glod-4 – Glyoxalase 1 in Caenorhabditis elegans [Q09253]

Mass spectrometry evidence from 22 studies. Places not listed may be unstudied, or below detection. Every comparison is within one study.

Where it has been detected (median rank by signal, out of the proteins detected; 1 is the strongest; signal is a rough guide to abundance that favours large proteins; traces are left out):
• dauer larva: no. 970 of 3100 (1 study)
• whole worm: no. 870 of 1400 (1 study)
• whole organism: no. 1800 of 4100 (6 studies, 1000 to 2500)
• L4 larva: no. 2400 of 6000 (1 study)
• whole body: no. 2400 of 5100 (7 studies, 1200 to 3600)
• whole animal: no. 2300 of 4700 (4 studies, 1500 to 2600)
• larva: no. 2000 of 3300 (1 study)
• young adult: no. 2700 of 4900 (1 study)

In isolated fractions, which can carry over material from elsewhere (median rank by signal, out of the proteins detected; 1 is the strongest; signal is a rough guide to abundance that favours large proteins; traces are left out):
• whole-animal lysate, soluble fraction: no. 970 of 4000 (1 study)

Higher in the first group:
• single whole adult Caenorhabditis elegans worms; adult day 10 vs adult day 1: 2.1-fold (n=10)
• single whole adult Caenorhabditis elegans worms; adult day 10 vs adult day 5: 1.9-fold (n=10)
• whole adult C. elegans worms; day 5 vs day 1 of adulthood, wild type: 1.9-fold (n=4)
• whole adult C. elegans worms; day 15 vs day 1 of adulthood, wild type: 1.6-fold (n=4)
• whole adult C. elegans worms; daf-2(e1370) vs wild type, both at day 15 of adulthood: 1.7-fold (n=4)
• whole adult Caenorhabditis elegans worms fed E. coli HT115; adult day 12 vs adult day 2, both control RNAi: 1.6-fold (n=5)

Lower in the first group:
• whole daf-2(e1370) mutant Caenorhabditis elegans larvae; L3 larvae (exiting dauer) vs dauer larvae: 6.7-fold (n=3)
• whole day 5 adult Caenorhabditis elegans worms; rpn-6 RNAi vs empty vector RNAi: quantified only in Vector RNAi (n=3)